Bos taurus MYADM, Myeloid-associated differentiation marker

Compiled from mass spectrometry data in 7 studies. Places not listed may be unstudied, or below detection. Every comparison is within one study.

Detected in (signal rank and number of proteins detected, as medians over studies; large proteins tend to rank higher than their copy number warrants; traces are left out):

  granulosa cells  #520 of 4100 (1 study)
  milk somatic cells  #490 of 1500 (1 study)
  myoblasts  #1300 of 4800 (1 study)
  blastocyst  #940 of 2300 (1 study)
  kidney  #3600 of 5200 (1 study)

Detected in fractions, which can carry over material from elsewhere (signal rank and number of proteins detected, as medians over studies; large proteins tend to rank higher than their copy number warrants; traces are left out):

  uterine fluid, extracellular vesicles  #410 of 2100 (1 study)
  heart, mitochondria  #680 of 3500 (1 study)

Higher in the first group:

  conventional differentiation medium vs undifferentiated myoblasts in myoblast medium [primary bovine myoblast lines derived from skeletal muscle and expanded in culture]: 1.5x (n=2)